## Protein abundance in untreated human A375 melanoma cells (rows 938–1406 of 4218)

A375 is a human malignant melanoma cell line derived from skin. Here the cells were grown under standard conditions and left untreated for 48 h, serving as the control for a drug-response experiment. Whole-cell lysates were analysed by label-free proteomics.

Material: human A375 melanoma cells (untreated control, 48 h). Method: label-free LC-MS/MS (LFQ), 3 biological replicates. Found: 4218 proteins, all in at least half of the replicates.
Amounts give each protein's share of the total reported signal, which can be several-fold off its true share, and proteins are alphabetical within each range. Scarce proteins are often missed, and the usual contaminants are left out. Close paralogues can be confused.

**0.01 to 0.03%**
Gene,Protein name
AATF,Protein AATF
ABCF1,ATP-binding cassette sub-family F member 1
ABCF2,ATP-binding cassette sub-family F member 2
ABHD14B,Putative protein-lysine deacylase ABHD14B
ACTL6A,Actin-like protein 6A
ACY1,Aminoacylase-1
AKR1B1,Aldo-keto reductase family 1 member B1
ALDH9A1,4-trimethylaminobutyraldehyde dehydrogenase
ANPEP,Aminopeptidase N
ANXA7,Annexin A7
AP2A1,AP-2 complex subunit alpha-1
APEH,Acylamino-acid-releasing enzyme
ARL3,ADP-ribosylation factor-like protein 3
ARPC3,Actin-related protein 2/3 complex subunit 3
ASPH,Aspartyl/asparaginyl beta-hydroxylase
ATP1B3,Sodium/potassium-transporting ATPase subunit beta-3
ATP5PF,"ATP synthase peripheral stalk subunit F6, mitochondrial"
ATP6V1B2,"V-type proton ATPase subunit B, brain isoform"
ATP6V1E1,V-type proton ATPase subunit E 1
BAZ1B,Tyrosine-protein kinase BAZ1B
BLVRB,Flavin reductase (NADPH)
BPNT1,"3'(2'),5'-bisphosphate nucleotidase 1"
BSG,Basigin
BUB3,Mitotic checkpoint protein BUB3
CALD1,Caldesmon
CAPS,Calcyphosin
CD109,CD109 antigen
CD59,CD59 glycoprotein
CDK2,Cyclin-dependent kinase 2
CDK6,Cyclin-dependent kinase 6
CEP170,Centrosomal protein of 170 kDa
CHMP2A,Charged multivesicular body protein 2a
CHORDC1,Cysteine and histidine-rich domain-containing protein 1
CIAO2B,Cytosolic iron-sulfur assembly component 2B
CLINT1,Clathrin interactor 1
CLTA,Clathrin light chain A
CLUH,Clustered mitochondria protein homolog
COASY,Bifunctional coenzyme A synthase
COPS3,COP9 signalosome complex subunit 3
COPS5,COP9 signalosome complex subunit 5
CORO1B,Coronin-1B
CORO1C,Coronin-1C
CPSF6,Cleavage and polyadenylation specificity factor subunit 6
CRK,Adapter molecule crk
CSDE1,Cold shock domain-containing protein E1
CSTF2,Cleavage stimulation factor subunit 2
CTBP1,C-terminal-binding protein 1
CTNNB1,Catenin beta-1
CTNNBL1,Beta-catenin-like protein 1
CUL4B,Cullin-4B
DCPS,m7GpppX diphosphatase
DDX18,ATP-dependent RNA helicase DDX18
DDX27,Probable ATP-dependent RNA helicase DDX27
DDX42,ATP-dependent RNA helicase DDX42
DFFA,DNA fragmentation factor subunit alpha
DHX30,ATP-dependent RNA helicase DHX30
DHX36,ATP-dependent DNA/RNA helicase DHX36
DIS3,Exosome complex exonuclease RRP44
DLAT,"Dihydrolipoyllysine-residue acetyltransferase component of pyruvate dehydrogenase complex, mitochondrial"
DLST,"Dihydrolipoyllysine-residue succinyltransferase component of 2-oxoglutarate dehydrogenase complex, mitochondrial"
DNAJC8,DnaJ homolog subfamily C member 8
DNMT1,DNA (cytosine-5)-methyltransferase 1
DPYSL3,Dihydropyrimidinase-related protein 3
DR1,Protein Dr1
DYNC1LI1,Cytoplasmic dynein 1 light intermediate chain 1
DYNLL1,"Dynein light chain 1, cytoplasmic"
DYNLRB1/DYNLRB2,Dynein light chain roadblock-type 1
EBNA1BP2,Probable rRNA-processing protein EBP2
EDF1,Endothelial differentiation-related factor 1
EEF1E1,Eukaryotic translation elongation factor 1 epsilon-1
EFHD2,EF-hand domain-containing protein D2
EIF2AK2,"Interferon-induced, double-stranded RNA-activated protein kinase"
EIF4E,Eukaryotic translation initiation factor 4E
ENO2,Gamma-enolase
ENOPH1,Enolase-phosphatase E1
ENSA,Alpha-endosulfine
ENY2,Transcription and mRNA export factor ENY2
ERO1A,ERO1-like protein alpha
EXOSC10,Exosome complex component 10
FABP5,Fatty acid-binding protein 5
FKBP3,Peptidyl-prolyl cis-trans isomerase FKBP3
FLII,Protein flightless-1 homolog
GALK1,Galactokinase
GAPVD1,GTPase-activating protein and VPS9 domain-containing protein 1
GATD3,"Glutamine amidotransferase-like class 1 domain-containing protein 3, mitochondrial"
GBF1,Golgi-specific brefeldin A-resistance guanine nucleotide exchange factor 1
GET3,ATPase GET3
GLG1,Golgi apparatus protein 1
GLOD4,Glyoxalase domain-containing protein 4
GNAI2,Guanine nucleotide-binding protein G(i) subunit alpha-2
GNG12,Guanine nucleotide-binding protein G(I)/G(S)/G(O) subunit gamma-12
GOLGB1,Golgin subfamily B member 1
GPD2,"Glycerol-3-phosphate dehydrogenase, mitochondrial"
GRIPAP1,GRIP1-associated protein 1
GTF2F1,General transcription factor IIF subunit 1
GTF2F2,General transcription factor IIF subunit 2
GTPBP4,GTP-binding protein 4
H1-2,Histone H1.2
H1-3,Histone H1.3
H3-7,Histone H3-7
HEATR1,HEAT repeat-containing protein 1
HGH1,Protein HGH1 homolog
HK1,Hexokinase-1
HK2,Hexokinase-2
HMBS,Porphobilinogen deaminase
HMOX2,Heme oxygenase 2
HSDL2,Hydroxysteroid dehydrogenase-like protein 2
IDE,Insulin-degrading enzyme
IDH3A,"Isocitrate dehydrogenase [NAD] subunit alpha, mitochondrial"
IFI16,Gamma-interferon-inducible protein 16
IGF2BP2,Insulin-like growth factor 2 mRNA-binding protein 2
IMPDH1,Inosine-5'-monophosphate dehydrogenase 1
KLC1,Kinesin light chain 1
LAMTOR3,Ragulator complex protein LAMTOR3
LIMA1,LIM domain and actin-binding protein 1
LMAN2,Vesicular integral-membrane protein VIP36
LRRFIP1,Leucine-rich repeat flightless-interacting protein 1
LSM4,U6 snRNA-associated Sm-like protein LSm4
LYAR,Cell growth-regulating nucleolar protein
MAP1B,Microtubule-associated protein 1B
MED15,Mediator of RNA polymerase II transcription subunit 15
MRPS27,Small ribosomal subunit protein mS27
MSH2,DNA mismatch repair protein Msh2
MTCH2,Mitochondrial carrier homolog 2
MTHFD1L,"Monofunctional C1-tetrahydrofolate synthase, mitochondrial"
MYO18A,Unconventional myosin-XVIIIa
MYO1C,Unconventional myosin-Ic
NAA10,N-alpha-acetyltransferase 10
NAE1,NEDD8-activating enzyme E1 regulatory subunit
NAPA,Alpha-soluble NSF attachment protein
NCBP1,Nuclear cap-binding protein subunit 1
NCLN,BOS complex subunit NCLN
NDUFA13,NADH dehydrogenase [ubiquinone] 1 alpha subcomplex subunit 13
NIBAN1,Protein Niban 1
NMT1,Glycylpeptide N-tetradecanoyltransferase 1
NNMT,Nicotinamide N-methyltransferase
NSF,Vesicle-fusing ATPase
NTMT1,N-terminal Xaa-Pro-Lys N-methyltransferase 1
NUBP2,Cytosolic Fe-S cluster assembly factor NUBP2
NUP214,Nuclear pore complex protein Nup214
OGA,Protein O-GlcNAcase
OGDH,2-oxoglutarate dehydrogenase complex component E1
OPA1,"Dynamin-like GTPase OPA1, mitochondrial"
PC,"Pyruvate carboxylase, mitochondrial"
PCNP,PEST proteolytic signal-containing nuclear protein
PDCD4,Programmed cell death protein 4
PDCD6,Programmed cell death protein 6
PDE4DIP,Myomegalin
PDHA1,"Pyruvate dehydrogenase E1 component subunit alpha, somatic form, mitochondrial"
PDLIM4,PDZ and LIM domain protein 4
PFDN1,Prefoldin subunit 1
PFDN6,Prefoldin subunit 6
PIN1,Peptidyl-prolyl cis-trans isomerase NIMA-interacting 1
PLS3,Plastin-3
PMPCB,Mitochondrial-processing peptidase subunit beta
PNN,Pinin
PNP,Purine nucleoside phosphorylase
POLR2B,DNA-directed RNA polymerase II subunit RPB2
PPIF,"Peptidyl-prolyl cis-trans isomerase F, mitochondrial"
PPP1R12A,Protein phosphatase 1 regulatory subunit 12A
PPP1R7,Protein phosphatase 1 regulatory subunit 7
PPP1R8,Nuclear inhibitor of protein phosphatase 1
PPP4C,Serine/threonine-protein phosphatase 4 catalytic subunit
PPT1,Palmitoyl-protein thioesterase 1
PREP,Prolyl endopeptidase
PRKAR2A,cAMP-dependent protein kinase type II-alpha regulatory subunit
PRMT1,Protein arginine N-methyltransferase 1
PRPF4,U4/U6 small nuclear ribonucleoprotein Prp4
PRPF6,Pre-mRNA-processing factor 6
PRRC2C,Protein PRRC2C
PSMB5,Proteasome subunit beta type-5
PSMB6,Proteasome subunit beta type-6
PSMD8,26S proteasome non-ATPase regulatory subunit 8
PSPC1,Paraspeckle component 1
PTPN11,Tyrosine-protein phosphatase non-receptor type 11
PUM3,Pumilio homolog 3
PYCR2,Pyrroline-5-carboxylate reductase 2
PYGL,"Glycogen phosphorylase, liver form"
RAB6A,Ras-related protein Rab-6A
RAD23B,UV excision repair protein RAD23 homolog B
RBM4,RNA-binding protein 4
RFC2,Replication factor C subunit 2
RO60,RNA-binding protein RO60
ROCK2,Rho-associated protein kinase 2
RPL18A,Large ribosomal subunit protein eL20
RPL34,Large ribosomal subunit protein eL34
RPL38,Large ribosomal subunit protein eL38
RTN4,Reticulon-4
RTRAF,"RNA transcription, translation and transport factor protein"
SAP18,Histone deacetylase complex subunit SAP18
SAR1A,Small COPII coat GTPase SAR1A
SART1,U4/U6.U5 tri-snRNP-associated protein 1
SART3,"Spliceosome associated factor 3, U4/U6 recycling protein"
SBDS,Ribosome maturation protein SBDS
SCAMP3,Secretory carrier-associated membrane protein 3
SCP2,Sterol carrier protein 2
SDHA,"Succinate dehydrogenase [ubiquinone] flavoprotein subunit, mitochondrial"
SEC23B,Protein transport protein Sec23B
SEPHS1,"Selenide, water dikinase 1"
SF3A2,Splicing factor 3A subunit 2
SH3GL1,Endophilin-A2
SLC1A5,Neutral amino acid transporter B(0)
SLC25A10,Mitochondrial dicarboxylate carrier
SMARCA4,SWI/SNF-related matrix-associated actin-dependent regulator of chromatin subfamily A member 4
SMARCA5,SWI/SNF-related matrix-associated actin-dependent regulator of chromatin subfamily A member 5
SMARCC1,SWI/SNF complex subunit SMARCC1
SMU1,WD40 repeat-containing protein SMU1
SNRNP70,U1 small nuclear ribonucleoprotein 70 kDa
SNX1,Sorting nexin-1
SNX2,Sorting nexin-2
SON,Protein SON
SOX5,Transcription factor SOX-5
SQSTM1,Sequestosome-1
SRI,Sorcin
SRPRB,Signal recognition particle receptor subunit beta
SRSF9,Serine/arginine-rich splicing factor 9
SSR4,Translocon-associated protein subunit delta
SUN2,SUN domain-containing protein 2
SYAP1,Synapse-associated protein 1
TBCB,Tubulin-folding cofactor B
TBCE,Tubulin-specific chaperone E
TCEA1,Transcription elongation factor A protein 1
TFG,Protein TFG
TKFC,Triokinase/FMN cyclase
TMOD3,Tropomodulin-3
TMSB4X,Thymosin beta-4
TOP2A,DNA topoisomerase 2-alpha
TOR1AIP1,Torsin-1A-interacting protein 1
TPD52,Tumor protein D52
TPP2,Tripeptidyl-peptidase 2
TRA2B,Transformer-2 protein homolog beta
TRMT112,Multifunctional methyltransferase subunit TRM112-like protein
TUBG1/TUBG2,Tubulin gamma-1 chain
TXNDC12,Thioredoxin domain-containing protein 12
UBA3,NEDD8-activating enzyme E1 catalytic subunit
UBA6,Ubiquitin-like modifier-activating enzyme 6
UBE2I,SUMO-conjugating enzyme UBC9
UBE2V1,Ubiquitin-conjugating enzyme E2 variant 1
UBQLN1,Ubiquilin-1
UBTF,Nucleolar transcription factor 1
UCHL5,Ubiquitin carboxyl-terminal hydrolase isozyme L5
UFM1,Ubiquitin-fold modifier 1
UNC45A,Protein unc-45 homolog A
UQCRC2,"Cytochrome b-c1 complex subunit 2, mitochondrial"
UQCRFS1/UQCRFS1P1,"Cytochrome b-c1 complex subunit Rieske, mitochondrial"
UQCRH,"Cytochrome b-c1 complex subunit 6, mitochondrial"
UROD,Uroporphyrinogen decarboxylase
USP10,Ubiquitin carboxyl-terminal hydrolase 10
USP11,Ubiquitin carboxyl-terminal hydrolase 11
VAPA,Vesicle-associated membrane protein-associated protein A
VASP,Vasodilator-stimulated phosphoprotein
VAT1,Synaptic vesicle membrane protein VAT-1 homolog
VPS29,Vacuolar protein sorting-associated protein 29
VPS4A,Vacuolar protein sorting-associated protein 4A
VPS4B,Vacuolar protein sorting-associated protein 4B
WDR12,Ribosome biogenesis protein WDR12
WDR18,WD repeat-containing protein 18
XPNPEP1,Xaa-Pro aminopeptidase 1
ZC3HAV1,Zinc finger CCCH-type antiviral protein 1
ZNF326,DBIRD complex subunit ZNF326
ZW10,Centromere/kinetochore protein zw10 homolog

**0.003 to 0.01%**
Gene,Protein
ABHD10,"Palmitoyl-protein thioesterase ABHD10, mitochondrial"
ACAA1,"3-ketoacyl-CoA thiolase, peroxisomal"
ACADM,"Medium-chain specific acyl-CoA dehydrogenase, mitochondrial"
ACO1,Cytoplasmic aconitate hydratase
ADK,Adenosine kinase
AFG3L2,Mitochondrial inner membrane m-AAA protease component AFG3L2
ANKRD17,Ankyrin repeat domain-containing protein 17
ARHGEF7,Rho guanine nucleotide exchange factor 7
ARMC6,Armadillo repeat-containing protein 6
ARPC1B,Actin-related protein 2/3 complex subunit 1B
ARPC4,Actin-related protein 2/3 complex subunit 4
ATP13A1,Endoplasmic reticulum transmembrane helix translocase
ATP5F1C,"ATP synthase F(1) complex subunit gamma, mitochondrial"
BAG2,BAG family molecular chaperone regulator 2
BAG3,BAG family molecular chaperone regulator 3
BCAT1,"Branched-chain-amino-acid aminotransferase, cytosolic"
BUD31,Protein BUD31 homolog
BZW1,eIF5-mimic protein 2
CBX1,Chromobox protein homolog 1
CBX5,Chromobox protein homolog 5
CEMIP2,Cell surface hyaluronidase CEMIP2
CHMP5,Charged multivesicular body protein 5
CIAPIN1,Anamorsin
CIRBP,Cold-inducible RNA-binding protein
CLASP1,CLIP-associating protein 1
CLPX,"ATP-dependent clpX-like chaperone, mitochondrial"
COPG2,Coatomer subunit gamma-2
COX5B,"Cytochrome c oxidase subunit 5B, mitochondrial"
CRIP2,Cysteine-rich protein 2
CRTAP,Cartilage-associated protein
CRYZ,Quinone oxidoreductase
CSK,Tyrosine-protein kinase CSK
CSNK2B,Casein kinase II subunit beta
CSRP1,Cysteine and glycine-rich protein 1
CT45A3/CT45A1/CT45A7/…,Cancer/testis antigen family 45 member A3
CTSB,Cathepsin B
CTSC,Dipeptidyl peptidase 1
CTSZ,Cathepsin Z
CUTA,Protein CutA
CYC1,"Cytochrome c1, heme protein, mitochondrial"
DARS2,"Aspartate--tRNA ligase, mitochondrial"
DAZAP1,DAZ-associated protein 1
DDX39A,ATP-dependent RNA helicase DDX39A
DEK,Protein DEK
DHPS,Deoxyhypusine synthase
DIABLO,Diablo IAP-binding mitochondrial protein
DNTTIP2,Deoxynucleotidyltransferase terminal-interacting protein 2
DPY30,Protein dpy-30 homolog
DRG1,Developmentally-regulated GTP-binding protein 1
DTYMK,Thymidylate kinase
EIF1AX/EIF1AY,"Eukaryotic translation initiation factor 1A, X-chromosomal"
ELMO1,Engulfment and cell motility protein 1
EMD,Emerin
EMG1,Ribosomal RNA small subunit methyltransferase NEP1
EPHA2,Ephrin type-A receptor 2
ETHE1,"Persulfide dioxygenase ETHE1, mitochondrial"
EWSR1,RNA-binding protein EWS
FAF2,FAS-associated factor 2
FAM114A1,Protein NOXP20
FAM114A2,Protein FAM114A2
FAM120A,Constitutive coactivator of PPAR-gamma-like protein 1
FAM98B,Protein FAM98B
FDPS,Farnesyl pyrophosphate synthase
FDXR,"NADPH:adrenodoxin oxidoreductase, mitochondrial"
FHOD1,FH1/FH2 domain-containing protein 1
FIP1L1,Pre-mRNA 3'-end-processing factor FIP1
FIS1,Mitochondrial fission 1 protein
FXR1,RNA-binding protein FXR1
G3BP2,Ras GTPase-activating protein-binding protein 2
GCLM,Glutamate--cysteine ligase regulatory subunit
GEMIN5,Gem-associated protein 5
GFM1,"Elongation factor G, mitochondrial"
GNPDA1,Glucosamine-6-phosphate deaminase 1
GPX1,Glutathione peroxidase 1
GRSF1,G-rich sequence factor 1
H1-0,Histone H1.0
HADH,"Hydroxyacyl-coenzyme A dehydrogenase, mitochondrial"
HAT1,Histone acetyltransferase type B catalytic subunit
HDHD5,Haloacid dehalogenase-like hydrolase domain-containing 5
HEXB,Beta-hexosaminidase subunit beta
HIBADH,"3-hydroxyisobutyrate dehydrogenase, mitochondrial"
HPCAL1/HPCA,Hippocalcin-like protein 1
HSD17B12,Very-long-chain 3-oxoacyl-CoA reductase
IDH2,"Isocitrate dehydrogenase [NADP], mitochondrial"
IGBP1,Immunoglobulin-binding protein 1
IKBKG,NF-kappa-B essential modulator
ILKAP,Integrin-linked kinase-associated serine/threonine phosphatase 2C
ILVBL,2-hydroxyacyl-CoA lyase 2
JPT2,Jupiter microtubule associated homolog 2
KIF11,Kinesin-like protein KIF11
KLC2,Kinesin light chain 2
KPNA6,Importin subunit alpha-7
KYNU,Kynureninase
LACTB2,Endoribonuclease LACTB2
LAMTOR1,Ragulator complex protein LAMTOR1
LGALS3,Galectin-3
LSM8,U6 snRNA-associated Sm-like protein LSm8
LUC7L3,Luc7-like protein 3
LYPLA1,Acyl-protein thioesterase 1
MAGOHB,Protein mago nashi homolog 2
MARCKSL1,MARCKS-related protein
MMS19,MMS19 nucleotide excision repair protein homolog
MOGS,Mannosyl-oligosaccharide glucosidase
MRTO4,mRNA turnover protein 4 homolog
MSH6,DNA mismatch repair protein Msh6
MVP,Major vault protein
NAA50,N-alpha-acetyltransferase 50
NCAPH,Condensin complex subunit 2
NDUFA10,"NADH dehydrogenase [ubiquinone] 1 alpha subcomplex subunit 10, mitochondrial"
NDUFA5,NADH dehydrogenase [ubiquinone] 1 alpha subcomplex subunit 5
NDUFB10,NADH dehydrogenase [ubiquinone] 1 beta subcomplex subunit 10
NDUFV1,"NADH dehydrogenase [ubiquinone] flavoprotein 1, mitochondrial"
NIPSNAP1,Protein NipSnap homolog 1
NOL12,Nucleolar protein 12
NOL6,Nucleolar protein 6
NOMO2/NOMO1/NOMO3,BOS complex subunit NOMO2
NOP16,Nucleolar protein 16
NOSIP,Nitric oxide synthase-interacting protein
NPM3,Nucleoplasmin-3
NUP205,Nuclear pore complex protein Nup205
NUP50,Nuclear pore complex protein Nup50
OCIAD1,OCIA domain-containing protein 1
OSBP,Oxysterol-binding protein 1
OXCT1,"Succinyl-CoA:3-ketoacid coenzyme A transferase 1, mitochondrial"
P4HA1,Prolyl 4-hydroxylase subunit alpha-1
PAFAH1B1,Platelet-activating factor acetylhydrolase IB subunit beta
PAPSS1,Bifunctional 3'-phosphoadenosine 5'-phosphosulfate synthase 1
PBDC1,Protein PBDC1
PBK,Lymphokine-activated killer T-cell-originated protein kinase
PCK2,"Phosphoenolpyruvate carboxykinase [GTP], mitochondrial"
PDE12,"2',5'-phosphodiesterase 12"
PDLIM5,PDZ and LIM domain protein 5
PDS5A,Sister chromatid cohesion protein PDS5 homolog A
PDXK,Pyridoxal kinase
PELP1,"Proline-, glutamic acid- and leucine-rich protein 1"
PES1,Pescadillo homolog
PFKM,"ATP-dependent 6-phosphofructokinase, muscle type"
PGM3,Phosphoacetylglucosamine mutase
PIR,Pirin
PITRM1,"Presequence protease, mitochondrial"
PLIN2,Perilipin-2
PLOD1,"Procollagen-lysine,2-oxoglutarate 5-dioxygenase 1"
PNPT1,"Polyribonucleotide nucleotidyltransferase 1, mitochondrial"
POFUT1,GDP-fucose protein O-fucosyltransferase 1
POLR1C,DNA-directed RNA polymerases I and III subunit RPAC1
POLR2C,DNA-directed RNA polymerase II subunit RPB3
PPA2,"Inorganic pyrophosphatase 2, mitochondrial"
PPFIA1,Liprin-alpha-1
PPIH,Peptidyl-prolyl cis-trans isomerase H
PPP2R2A,Serine/threonine-protein phosphatase 2A 55 kDa regulatory subunit B alpha isoform
PRPF3,U4/U6 small nuclear ribonucleoprotein Prp3
PRPSAP2,Phosphoribosyl pyrophosphate synthase-associated protein 2
PRRC1,Protein PRRC1
PSPH,Phosphoserine phosphatase
PTPA,Serine/threonine-protein phosphatase 2A activator
PYCR1,"Pyrroline-5-carboxylate reductase 1, mitochondrial"
RAB4A,Ras-related protein Rab-4A
RAD50,DNA repair protein RAD50
RAE1,mRNA export factor RAE1
RDX,Radixin
RIMOC1,RAB7A-interacting MON1-CCZ1 complex subunit 1
RNF20,E3 ubiquitin-protein ligase BRE1A
RPL35A,Large ribosomal subunit protein eL33
RRM1,Ribonucleoside-diphosphate reductase large subunit
RRM2,Ribonucleoside-diphosphate reductase subunit M2
RRS1,Ribosome biogenesis regulatory protein homolog
RTCA,RNA 3'-terminal phosphate cyclase
SCFD1,Sec1 family domain-containing protein 1
SCRIB,Protein scribble homolog
SEC13,Protein SEC13 homolog
SEC23IP,SEC23-interacting protein
SEC31A,Protein transport protein Sec31A
SERPINA3,Alpha-1-antichymotrypsin
SGTA,Small glutamine-rich tetratricopeptide repeat-containing protein alpha
SKIC8,Superkiller complex protein 8
SNAP23,Synaptosomal-associated protein 23
SNRNP40,U5 small nuclear ribonucleoprotein 40 kDa protein
SNRPB/SNRPN,Small nuclear ribonucleoprotein-associated proteins B and B'
SNW1,SNW domain-containing protein 1
SNX3,Sorting nexin-3
SNX6,Sorting nexin-6
SORD,Sorbitol dehydrogenase
SPAG9,C-Jun-amino-terminal kinase-interacting protein 4
SPARC,SPARC
SPATS2L,SPATS2-like protein
STK10,Serine/threonine-protein kinase 10
STK24,Serine/threonine-protein kinase 24
STOM,Stomatin
SUPT6H,Transcription elongation factor SPT6
TAF15,TATA-binding protein-associated factor 2N
TES,Testin
TOMM22,Mitochondrial import receptor subunit TOM22 homolog
TOR1AIP2,Torsin-1A-interacting protein 2
TP53I3,Quinone oxidoreductase PIG3
TPM2,Tropomyosin beta chain
TSG101,Tumor susceptibility gene 101 protein
TSN,Translin
TTC1,Tetratricopeptide repeat protein 1
TUBB4A,Tubulin beta-4A chain
U2SURP,U2 snRNP-associated SURP motif-containing protein
USP39,Ubiquitin carboxyl-terminal hydrolase 39
USP47,Ubiquitin carboxyl-terminal hydrolase 47
UTRN,Utrophin
VTA1,Vacuolar protein sorting-associated protein VTA1 homolog
XPC,DNA repair protein complementing XP-C cells
XPO5,Exportin-5
XPOT,Exportin-T
ZC3H15,Zinc finger CCCH domain-containing protein 15